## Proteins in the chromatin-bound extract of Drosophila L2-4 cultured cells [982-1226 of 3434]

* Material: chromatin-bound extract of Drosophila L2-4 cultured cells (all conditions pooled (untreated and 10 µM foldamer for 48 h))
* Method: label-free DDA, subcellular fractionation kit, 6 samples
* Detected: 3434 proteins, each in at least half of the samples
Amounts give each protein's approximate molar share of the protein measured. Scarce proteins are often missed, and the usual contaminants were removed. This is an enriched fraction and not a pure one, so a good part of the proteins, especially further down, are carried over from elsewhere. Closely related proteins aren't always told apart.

| rank | gene name | accession | description | amount (ppm) | detected in |
| --- | --- | --- | --- | --- | --- |
| 982 | anon-WO0118547.327 | Q9VHI8 | Uncharacterized protein, isoform A | 63 | 6/6 |
| 983 | CG4646 | A1Z9A2 | UPF0587 protein CG4646 | 63 | 6/6 |
| 984 | Dmel\CG6983 | Q9VSK4 | Adipose-secreted signaling protein | 63 | 6/6 |
| 985 | hrg | Q9N6D7 | Poly(A) polymerase | 62 | 6/6 |
| 986 | Sf3b6 | Q9VRV7 | Splicing factor 3B subunit 6 | 62 | 6/6 |
| 987 | Dmel\CG7246 | Q9W397 | RE67794p | 62 | 6/6 |
| 988 | Gfat2 | Q9VAW3 | Glutamine--fructose-6-phosphate transaminase (isomerizing) | 62 | 6/6 |
| 989 | drl | Q27324 | Tyrosine-protein kinase Drl | 62 | 6/6 |
| 990 | Gp150 | A0A0B4LGB0 | Gp150, isoform E | 62 | 6/6 |
| 991 | jagn | Q7K1V5 | Protein jagunal | 62 | 6/6 |
| 992 | Dmel\CG3609 | Q9VQB4 | Trans-1,2-dihydrobenzene-1,2-diol dehydrogenase | 62 | 6/6 |
| 993 | SrpRalpha | Q9U5L1 | Signal recognition particle receptor subunit alpha homolog | 62 | 6/6 |
| 994 | Smu1 | Q9VE18 | WD40 repeat-containing protein SMU1 | 62 | 6/6 |
| 995 | Cyp6a20 | Q9V773 | Probable cytochrome P450 6a20 | 62 | 6/6 |
| 996 | Mad1 | Q7KND8 | FI09619p | 61 | 6/6 |
| 997 | Uch-L5 | Q9XZ61 | Ubiquitin carboxyl-terminal hydrolase | 61 | 6/6 |
| 998 | Letm1 | P91927 | Mitochondrial proton/calcium exchanger protein | 61 | 6/6 |
| 999 | Sh3beta | Q9NFP5 | SH3 domain-binding glutamic acid-rich protein homolog | 61 | 5/6 |
| 1000 | ACC | A1Z784 | Acetyl-CoA carboxylase | 61 | 6/6 |
| 1001 | Myo31DF | Q23978 | Unconventional myosin ID | 61 | 6/6 |
| 1002 | Nup93-1 | Q9XZ06 | Nuclear pore complex protein Nup93-1 | 60 | 6/6 |
| 1003 | lap | Q9VI75 | Phosphatidylinositol-binding clathrin assembly protein LAP | 60 | 6/6 |
| 1004 | Dlic | Q9VZ20 | Dynein light intermediate chain | 60 | 6/6 |
| 1005 | CG10467-RA | Q9VRU1 | Aldose 1-epimerase | 59 | 6/6 |
| 1006 | Rrp4 | Q9W1M9 | Ribosomal RNA-processing protein 4 | 59 | 6/6 |
| 1007 | CG5902 | Q9VCF0 | Uncharacterized protein CG5902 | 59 | 6/6 |
| 1008 | atl | Q9VC57 | Atlastin | 59 | 6/6 |
| 1009 | Pus7 | Q9VSK9 | Pseudouridylate synthase 7 homolog | 59 | 6/6 |
| 1010 | Cbp20 | Q9V3L6 | Nuclear cap-binding protein subunit 2 | 59 | 5/6 |
| 1011 | LSm3 | Q8IMX8 | U6 snRNA-associated Sm-like protein LSm3 | 59 | 6/6 |
| 1012 | Slbp | Q9VAN6 | Histone RNA hairpin-binding protein | 59 | 4/6 |
| 1013 | Acat1 | Q9W3N9 | Acetyl-CoA acetyltransferase 1, isoform A | 59 | 6/6 |
| 1014 | Cul4 | Q5BI50 | Cullin 4, isoform A | 59 | 6/6 |
| 1015 | l(1)G0004 | Q9VR89 | RNA-binding protein pno1 | 58 | 6/6 |
| 1016 | RpS29 | Q9VH69 | Small ribosomal subunit protein uS14 | 58 | 3/6 |
| 1017 | Arc42 | Q9VDT1 | Short-chain specific acyl-CoA dehydrogenase, mitochondrial | 58 | 6/6 |
| 1018 | S6k | Q94533 | Ribosomal protein S6 kinase | 58 | 6/6 |
| 1019 | Rpt3 | Q9V405 | 26S proteasome regulatory complex subunit p48A | 58 | 6/6 |
| 1020 | Nup214 | Q9W1X4 | Nuclear pore complex protein Nup214 | 58 | 6/6 |
| 1021 | Syx1A | Q24547 | Syntaxin-1A | 58 | 6/6 |
| 1022 | Arl8 | Q9VHV5 | ADP-ribosylation factor-like protein 8 | 58 | 6/6 |
| 1023 | Vps28 | Q9V359 | Vacuolar protein sorting-associated protein 28 homolog | 58 | 6/6 |
| 1024 | Atox1 | Q95RR1 | Antioxidant 1 copper chaperone, isoform A | 58 | 6/6 |
| 1025 | Dmel\CG9953 | Q9VS02 | Serine protease K12H4.7 | 58 | 6/6 |
| 1026 | Dref | Q94883 | DNA replication-related element factor, isoform A | 58 | 6/6 |
| 1027 | ATP6AP2 | Q9VHG4 | ATPase H(+)-transporting accessory protein 2 | 58 | 6/6 |
| 1028 | ZAP3 | Q9W2Y5 | ZAP3, isoform C | 57 | 6/6 |
| 1029 | CG5721 | Q7K486 | Armadillo repeat-containing protein 6 homolog | 57 | 6/6 |
| 1030 | scaf6 | Q59E33 | LD21442p | 57 | 6/6 |
| 1031 | MSBP | Q9VXM4 | LD12946p | 57 | 6/6 |
| 1032 | Jheh2 | Q7KB18 | Epoxide hydrolase | 57 | 6/6 |
| 1033 | ND-18 | Q9VWI0 | NADH dehydrogenase [ubiquinone] iron-sulfur protein 4, mitochondrial | 57 | 6/6 |
| 1034 | Dmel\CG2246 | Q961V3 | GH05377p | 57 | 6/6 |
| 1035 | Tsp42Ed | Q7JWV7 | Tetraspanin | 57 | 6/6 |
| 1036 | PolA2 | Q9VB62 | DNA polymerase alpha subunit B | 56 | 6/6 |
| 1037 | Dmel\CG1092 | Q9VMZ9 | RE36666p | 56 | 6/6 |
| 1038 | Prps | Q9VT32 | Ribose-phosphate diphosphokinase | 56 | 6/6 |
| 1039 | Nnp-1 | Q9VJZ7 | Ribosomal RNA processing protein 1 homolog | 56 | 6/6 |
| 1040 | r-l | Q01637 | Uridine 5'-monophosphate synthase | 56 | 6/6 |
| 1041 | Sf3b1 | Q9VPR5 | Splicing factor 3b subunit 1, isoform A | 56 | 6/6 |
| 1042 | Pect | Q9VK25 | CTP:phosphoethanolamine cytidylyltransferase | 56 | 6/6 |
| 1043 | UGP | Q9VSW2 | UTP--glucose-1-phosphate uridylyltransferase | 56 | 6/6 |
| 1044 | SLIRP2 | Q9VHP3 | GEO11133p1 | 56 | 6/6 |
| 1045 | Ist1 | M9PBS9 | IST1 homolog | 56 | 6/6 |
| 1046 | CG12259 | Q9VAY7 | Protein FAM50 homolog | 55 | 6/6 |
| 1047 | Dmel\CG16753 | Q9VZV8 | LD46404p | 55 | 3/6 |
| 1048 | sds22 | Q9VEK8 | GH07711p | 55 | 6/6 |
| 1049 | Prx2540-2 | Q7JX87 | 1-Cys peroxiredoxin | 55 | 5/6 |
| 1050 | CG13926 | Q9W0C7 | Protein OPI10 homolog | 55 | 5/6 |
| 1051 | vkg | Q9VMV5 | Viking, isoform A | 55 | 6/6 |
| 1052 | Dmel\CG5934 | Q9VB51 | GEO08385p1 | 55 | 4/6 |
| 1053 | Dmel\CG2915 | Q0E9F9 | Zinc carboxypeptidase A 1 | 54 | 6/6 |
| 1054 | qkr58E-1 | Q9W255 | GH05812p | 54 | 5/6 |
| 1055 | ScpX | Q9VJ43 | Acetyl-CoA C-myristoyltransferase | 54 | 6/6 |
| 1056 | Arl1 | P25160 | ADP-ribosylation factor-like protein 1 | 54 | 5/6 |
| 1057 | mle | P24785 | Dosage compensation regulator mle | 54 | 6/6 |
| 1058 | Iswi | Q24368 | Chromatin-remodeling complex ATPase chain Iswi | 54 | 6/6 |
| 1059 | DmRH5 | Q8MZI3 | RNA helicase | 54 | 6/6 |
| 1060 | BEST:GH11240 | Q9VC18 | AICAR transformylase/inosine monophosphate cyclohydrolase | 54 | 6/6 |
| 1061 | RnpS1 | Q9VHC0 | LD23870p | 54 | 4/6 |
| 1062 | Vti1a | Q9W0N6 | LD27967p | 54 | 5/6 |
| 1063 | Rheb | Q9VND8 | GTP-binding protein Rheb homolog | 54 | 4/6 |
| 1064 | Pcd | O76454 | Pterin-4-alpha-carbinolamine dehydratase | 54 | 6/6 |
| 1065 | anon-WO0172774.89 | Q9VTY2 | Uncharacterized protein, isoform A | 54 | 6/6 |
| 1066 | Bx42 | P39736 | Puff-specific protein Bx42 | 54 | 6/6 |
| 1067 | Trp1 | X2J9A4 | Translocation protein SEC62 | 54 | 6/6 |
| 1068 | nrm | Q9VEG9 | Nurim homolog | 54 | 6/6 |
| 1069 | Fdx2 | Q8SZA8 | Adrenodoxin-like protein 2, mitochondrial | 53 | 5/6 |
| 1070 | Sec22 | O77434 | EG:34F3.8 protein | 53 | 6/6 |
| 1071 | Dmel\CG32708 | Q9W394 | Activator of basal transcription 1 | 53 | 5/6 |
| 1072 | CycT | O96433 | Cyclin-T | 53 | 6/6 |
| 1073 | AIMP1 | A1Z7K8 | AaRS-interacting multifunctional protein 1 | 53 | 6/6 |
| 1074 | Ts | O76511 | Thymidylate synthase | 53 | 4/6 |
| 1075 | Dmel\CG17493 | M9PGG8 | Uncharacterized protein, isoform B | 53 | 6/6 |
| 1076 | l(2)09851 | Q8SYL1 | Lethal (2) 09851, isoform A | 53 | 5/6 |
| 1077 | Vps26 | Q9W552 | Vacuolar protein sorting-associated protein 26 | 53 | 6/6 |
| 1078 | Plap | Q9VPY2 | Phospholipase A2 activator protein, isoform A | 53 | 6/6 |
| 1079 | lolal | Q7KRI2 | Longitudinals lacking protein-like | 53 | 5/6 |
| 1080 | fl(2)d | Q9Y091 | Pre-mRNA-splicing regulator female-lethal(2)D | 53 | 6/6 |
| 1081 | Pak | Q9VI13 | Serine/threonine-protein kinase Pak | 52 | 6/6 |
| 1082 | Rad23 | Q9V3W9 | UV excision repair protein RAD23 | 52 | 6/6 |
| 1083 | SMAP | A1Z7K6 | FI20236p1 | 52 | 6/6 |
| 1084 | EndoA | Q8T390 | Endophilin-A | 52 | 6/6 |
| 1085 | Sec31 | A1Z7J7 | Secretory 31, isoform A | 52 | 6/6 |
| 1086 | GM130 | Q9W289 | Golgi matrix protein 130 kD | 52 | 6/6 |
| 1087 | Ctps | Q9VUL1 | CTP synthase | 52 | 6/6 |
| 1088 | LSm7 | Q9VJI7 | U6 snRNA-associated Sm-like protein LSm7 | 52 | 6/6 |
| 1089 | Nup154 | Q9V463 | Nuclear pore complex protein Nup154 | 52 | 6/6 |
| 1090 | Dap160 | Q8INU2 | Dynamin associated protein 160, isoform B | 52 | 6/6 |
| 1091 | zda | Q7K3D4 | Peptidylprolyl isomerase | 51 | 6/6 |
| 1092 | Cpr | Q27597 | NADPH--cytochrome P450 reductase | 51 | 6/6 |
| 1093 | RpLP0-like | Q7K1Q7 | Ribosome assembly factor mrt4 | 51 | 6/6 |
| 1094 | Dmel\CG5613 | Q9VX51 | Mannosyl-glycoprotein endo-beta-N-acetylglucosaminidase | 51 | 6/6 |
| 1095 | usp | P20153 | Protein ultraspiracle | 51 | 6/6 |
| 1096 | mRpS17 | Q9W199 | GEO07594p1 | 51 | 6/6 |
| 1097 | TBCB | A1ZBM2 | Tubulin-folding cofactor B | 51 | 5/6 |
| 1098 | l(2)k09913 | A0A0B4LGC6 | Lethal (2) k09913, isoform G | 51 | 6/6 |
| 1099 | Usp7 | Q9VYQ8 | Ubiquitin carboxyl-terminal hydrolase 7 | 51 | 6/6 |
| 1100 | SdhB | P21914 | Succinate dehydrogenase [ubiquinone] iron-sulfur subunit, mitochondrial | 51 | 6/6 |
| 1101 | ced-6 | Q7JUY7 | PTB domain-containing adapter protein ced-6 | 51 | 6/6 |
| 1102 | Srp68 | Q9VSS2 | Signal recognition particle subunit SRP68 | 51 | 6/6 |
| 1103 | ebi | Q95RJ9 | F-box-like/WD repeat-containing protein ebi | 50 | 6/6 |
| 1104 | beta-PheRS | Q9VCA5 | Phenylalanine--tRNA ligase beta subunit | 50 | 6/6 |
| 1105 | CG2909 | Q9W2W5 | ADP-ribosylarginine hydrolase CG2909 | 50 | 6/6 |
| 1106 | Abi | A0A0B4KH51 | Abelson interacting protein, isoform C | 50 | 6/6 |
| 1107 | kin17 | Q9VPH4 | FI03293p | 50 | 6/6 |
| 1108 | pod1 | Q9W3W1 | Coronin | 50 | 6/6 |
| 1109 | Dmel\CG2004 | Q9W3C3 | LD10016p | 50 | 6/6 |
| 1110 | dlg1 | P31007 | Disks large 1 tumor suppressor protein | 50 | 6/6 |
| 1111 | tws | P36872 | Protein phosphatase PP2A 55 kDa regulatory subunit | 50 | 6/6 |
| 1112 | LpR1 | A8JRD0 | Lipophorin receptor 1, isoform K | 50 | 5/6 |
| 1113 | DhpD | Q9VMY9 | Guanine deaminase | 50 | 5/6 |
| 1114 | Dmel\CG31548 | Q8IPP8 | Ketoreductase domain-containing protein | 49 | 6/6 |
| 1115 | Not3 | Q7K126 | CCR4-NOT transcription complex subunit 3, isoform A | 49 | 6/6 |
| 1116 | Dmel\CG4390 | Q9VDP9 | S-formylglutathione hydrolase | 49 | 6/6 |
| 1117 | Urod | Q9V595 | Uroporphyrinogen decarboxylase | 49 | 5/6 |
| 1118 | Tpr2 | Q9V3W1 | Tetratricopeptide repeat protein 2 | 49 | 6/6 |
| 1119 | SMC3 | Q9VXE9 | Structural maintenance of chromosomes protein | 49 | 6/6 |
| 1120 | Dmel\CG7632 | Q9VP50 | SD17025p | 49 | 6/6 |
| 1121 | Ude | Q7KS11 | Uracil-DNA degrading factor, isoform B | 49 | 6/6 |
| 1122 | Galphas | P20354 | G protein alpha s subunit | 49 | 6/6 |
| 1123 | Sat | Q8MRT7 | SD26038p | 49 | 3/6 |
| 1124 | COX4 | Q9VIQ8 | Cytochrome c oxidase subunit 4 | 49 | 5/6 |
| 1125 | BVR | Q9VH72 | TA01656p1 | 48 | 5/6 |
| 1126 | Dmel\CG5958 | Q9VM12 | MIP26555p1 | 48 | 6/6 |
| 1127 | fs(1)K10 | P13468 | DNA-binding protein K10 | 48 | 6/6 |
| 1128 | Mccc1 | Q9V9T5 | GM14617p | 48 | 6/6 |
| 1129 | qkr58E-3 | O44434 | QKR58E-3 | 48 | 5/6 |
| 1130 | Dmel\CG3909 | Q9XZ19 | Uncharacterized protein | 48 | 6/6 |
| 1131 | Rb97D | Q02926 | Ribonucleoprotein RB97D | 48 | 6/6 |
| 1132 | DCTN2-p50 | Q7K2D2 | Dynactin subunit 2 | 48 | 6/6 |
| 1133 | cyp33 | Q9V3G3 | Peptidyl-prolyl cis-trans isomerase E | 48 | 6/6 |
| 1134 | Nt5a | X2JCB6 | 5'-nucleotidase domain-containing protein 1 | 48 | 5/6 |
| 1135 | CG11414-RA | Q9W149 | RING-type E3 ubiquitin transferase | 48 | 6/6 |
| 1136 | SpdS | Q9VHA1 | Spermidine synthase, isoform A | 48 | 6/6 |
| 1137 | jar | Q01989 | Myosin heavy chain 95F | 48 | 6/6 |
| 1138 | PAPLA1 | Q9VLS7 | LD21067p | 48 | 5/6 |
| 1139 | Dmel\CG12301 | Q9VUR2 | LD31322p | 48 | 5/6 |
| 1140 | Dci | Q9W0M0 | Dodecenoyl-CoA delta-isomerase | 48 | 6/6 |
| 1141 | Dmel\CG6567 | Q9VGV9 | palmitoyl-protein hydrolase | 47 | 6/6 |
| 1142 | CG2396 | A1Z7K2 | FI03455p | 47 | 6/6 |
| 1143 | GckIII | Q9VEN3 | non-specific serine/threonine protein kinase | 47 | 6/6 |
| 1144 | zetaCOP | Q9I7R1 | NADH-cytochrome b5 reductase | 47 | 6/6 |
| 1145 | CG10616 | Q9VTX8 | Protein odr-4 homolog | 47 | 6/6 |
| 1146 | Cpsf6 | Q9VSH4 | Cleavage and polyadenylation specificity factor subunit 6 | 47 | 5/6 |
| 1147 | Vha16-1 | P23380 | V-type proton ATPase 16 kDa proteolipid subunit c | 47 | 6/6 |
| 1148 | Flo1 | O61491 | Flotillin-1 | 47 | 6/6 |
| 1149 | Csl4 | Q9VKJ4 | Csl4 | 47 | 6/6 |
| 1150 | cora | Q9V8R9 | Protein 4.1 homolog | 47 | 6/6 |
| 1151 | Rrp7 | Q9VMJ1 | LD29822p | 47 | 6/6 |
| 1152 | CG7441-RA | Q9VVL8 | Tryptophanyl-tRNA synthetase | 47 | 6/6 |
| 1153 | Dmel\CG9281 | Q9VXR5 | ATP-binding cassette sub-family F member 2 | 46 | 6/6 |
| 1154 | Sc2 | Q9VZL3 | Very-long-chain enoyl-CoA reductase | 46 | 6/6 |
| 1155 | GstE7 | A1ZB72 | Glutathione S transferase E7 | 46 | 6/6 |
| 1156 | Mcm7 | Q9XYU0 | DNA replication licensing factor Mcm7 | 46 | 6/6 |
| 1157 | Sf3a1 | Q9VEP9 | Splicing factor 3A subunit 1 | 46 | 6/6 |
| 1158 | LRR | E1JGZ8 | Leucine-rich repeat, isoform C | 46 | 6/6 |
| 1159 | ALiX | Q9VB05 | ALG-2 interacting protein X | 46 | 6/6 |
| 1160 | Polr1E | Q9VE94 | LD14127p | 45 | 6/6 |
| 1161 | tmod | O46231 | FI18705p1 | 45 | 6/6 |
| 1162 | Dis3 | Q9VC93 | Dis3, isoform A | 45 | 6/6 |
| 1163 | Dmel\CG15877 | Q9W019 | IP09724p | 45 | 5/6 |
| 1164 | SelT | Q9VMV6 | Thioredoxin reductase-like selenoprotein T homolog CG3887 | 45 | 5/6 |
| 1165 | mRpS29 | Q9W253 | Small ribosomal subunit protein mS29 | 45 | 6/6 |
| 1166 | AcCoAS | Q9VP61 | Acetyl-coenzyme A synthetase | 45 | 6/6 |
| 1167 | Pvr | M9PCJ1 | PDGF-and VEGF-receptor related, isoform O | 45 | 6/6 |
| 1168 | Nsun2 | Q9W4M9 | tRNA (cytosine(34)-C(5))-methyltransferase | 45 | 6/6 |
| 1169 | Nup62 | Q7JXF5 | Nuclear pore glycoprotein p62 | 45 | 6/6 |
| 1170 | EMC10 | Q8IPT1 | ER membrane protein complex subunit 10 | 45 | 6/6 |
| 1171 | l(2)k09848 | Q7K4B2 | LD47540p | 45 | 6/6 |
| 1172 | Dhc64C | M9PE73 | Dynein heavy chain 64C, isoform E | 45 | 6/6 |
| 1173 | Dmel\CG6180 | Q9VK60 | GH25425p | 45 | 6/6 |
| 1174 | Enoph | Q9VN95 | Enolase-phosphatase E1 | 44 | 6/6 |
| 1175 | Dmel\CG13901 | Q9W0M5 | Protein DPCD | 44 | 6/6 |
| 1176 | Adi1 | Q6AWN0 | Acireductone dioxygenase | 44 | 5/6 |
| 1177 | NUCB1 | Q9VVK7 | Nucleobindin 1 | 44 | 6/6 |
| 1178 | NAT1 | A1Z968 | NAT1, isoform D | 44 | 6/6 |
| 1179 | CG5033 | Q7K0Y1 | Ribosome biogenesis protein BOP1 homolog | 44 | 6/6 |
| 1180 | Srlp | Q9VG69 | LP03547p | 44 | 6/6 |
| 1181 | nrv1 | Q24046 | Sodium/potassium-transporting ATPase subunit beta-1 | 44 | 6/6 |
| 1182 | anon-EST:Posey113 | M9PGD7 | Uncharacterized protein, isoform B | 44 | 6/6 |
| 1183 | Dmel\CG7272 | Q9VUN8 | Sugar transporter SWEET | 44 | 5/6 |
| 1184 | Klc | P46824 | Kinesin light chain | 44 | 6/6 |
| 1185 | FBgn | Q9VKU3 | CG6094 protein | 44 | 6/6 |
| 1186 | GstO3 | Q9VSL2 | Glutathione S transferase O3 | 44 | 6/6 |
| 1187 | Tango11 | Q961C9 | Transport and Golgi organization protein 11 | 44 | 6/6 |
| 1188 | Acn | Q9VJ12 | Acinus, isoform A | 44 | 6/6 |
| 1189 | Sf3b2 | Q9VQK7 | LD45152p | 43 | 6/6 |
| 1190 | Prx6005 | Q9VQI7 | 1-Cys peroxiredoxin | 43 | 5/6 |
| 1191 | Wdfy2 | Q9VKW1 | LD41958p | 43 | 6/6 |
| 1192 | pths | Q9VIF6 | ATP-dependent RNA helicase DDX47 | 43 | 5/6 |
| 1193 | Dmel\CG14641 | Q95RB1 | Pre-mRNA-splicing factor RBM22 | 43 | 6/6 |
| 1194 | GstT2 | A1Z7X7 | Glutathione S transferase T2 | 43 | 6/6 |
| 1195 | bur | Q9VIE7 | Glutamine amidotransferase | 43 | 6/6 |
| 1196 | ppan | Q9VDE5 | Protein Peter pan | 43 | 6/6 |
| 1197 | ND-75 | Q94511 | NADH-ubiquinone oxidoreductase 75 kDa subunit, mitochondrial | 43 | 6/6 |
| 1198 | mdy | Q9VJH2 | Aspartyl-tRNA synthetase, mitochondrial, isoform A | 43 | 6/6 |
| 1199 | ksh | Q9VWH8 | Protein kish | 42 | 5/6 |
| 1200 | 26-29-p | Q9V3U6 | 26-29kD-proteinase | 42 | 6/6 |
| 1201 | EloC | Q7JWD6 | Elongin-C | 42 | 6/6 |
| 1202 | CanB2/CanB | Q24214 | Calcineurin subunit B type 2 | 42 | 4/6 |
| 1203 | mRpL39 | Q9VUJ0 | Large ribosomal subunit protein mL39 | 42 | 6/6 |
| 1204 | Apt1 | Q9I7R0 | palmitoyl-protein hydrolase | 42 | 6/6 |
| 1205 | CG31063 | Q9VB64 | Uridine diphosphate glucose pyrophosphatase NUDT14 | 42 | 5/6 |
| 1206 | Dmel\CG14696 | Q9VGU7 | Arrestin_C domain-containing protein | 42 | 6/6 |
| 1207 | mRpS22 | Q9VAY9 | GH07821p | 42 | 6/6 |
| 1208 | Mcm6 | Q9V461 | DNA replication licensing factor Mcm6 | 42 | 6/6 |
| 1209 | p38b | O61443 | Mitogen-activated protein kinase p38b | 42 | 6/6 |
| 1210 | Spase12 | Q9VAL0 | Signal peptidase complex subunit 1 | 42 | 6/6 |
| 1211 | scra | Q9V4P1 | Anillin | 42 | 6/6 |
| 1212 | AdSL | Q9VEP6 | Adenylosuccinate lyase | 42 | 6/6 |
| 1213 | alph | Q9VAK1 | Alphabet, isoform A | 42 | 6/6 |
| 1214 | CG10417 | Q7K4Q5 | Probable protein phosphatase CG10417 | 42 | 5/6 |
| 1215 | Dmel\CG10343 | Q9VJ60 | GM16226p | 42 | 6/6 |
| 1216 | Jheh1 | Q7JRC3 | Epoxide hydrolase | 41 | 6/6 |
| 1217 | sea | Q7KSQ0 | Citrate transport protein | 41 | 6/6 |
| 1218 | FeCh | Q9V9S8 | Ferrochelatase, mitochondrial | 41 | 6/6 |
| 1219 | Desat1 | Q7K4Y0 | Desaturase 1, isoform A | 41 | 6/6 |
| 1220 | Hmgs | Q7K4Q9 | 3-hydroxy-3-methylglutaryl coenzyme A synthase | 41 | 6/6 |
| 1221 | SH3PX1 | Q9NCC3 | Sorting nexin | 41 | 6/6 |
| 1222 | Dmel\CG13097 | Q9VLK1 | U3 small nucleolar ribonucleoprotein protein MPP10 | 41 | 6/6 |
| 1223 | beg | Q8T3L6 | Probable malonyl-CoA-acyl carrier protein transacylase, mitochondrial | 41 | 6/6 |
| 1224 | Mgstl | Q8SY19 | Glutathione transferase | 41 | 5/6 |
| 1225 | Dmel\CG34417 | M9PJ79 | Uncharacterized protein, isoform M | 41 | 6/6 |
| 1226 | dalao | Q9W384 | Brahma associated protein 111kD | 41 | 6/6 |